== At2g47680 DExH-box ATP-dependent RNA helicase DExH8 in Arabidopsis thaliana ==

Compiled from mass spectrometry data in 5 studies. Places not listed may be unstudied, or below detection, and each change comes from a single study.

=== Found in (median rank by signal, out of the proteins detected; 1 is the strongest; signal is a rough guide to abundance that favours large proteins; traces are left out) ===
- mature pollen | #1800 of 3700 (1 study)
- cell suspension culture | #2200 of 4800 (1 study)
- seedling | #3900 of 6100 (1 study)

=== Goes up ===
- ciaf1-1 mutant vs wild type Col-0, in leaves of mature rosette of Arabidopsis thaliana: 1.3x (n=2)

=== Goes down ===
- light-grown vs dark-grown, in Arabidopsis thaliana cell suspension cultures: 1.7x (n=4)
- nitrogen starvation vs control with nitrogen, in Arabidopsis thaliana Col-0 plants: 2.6x (n=4)
- nitrogen starvation vs control with nitrogen, in atg5 knockout, in Arabidopsis thaliana plants: quantified only in atg5 control (n=4)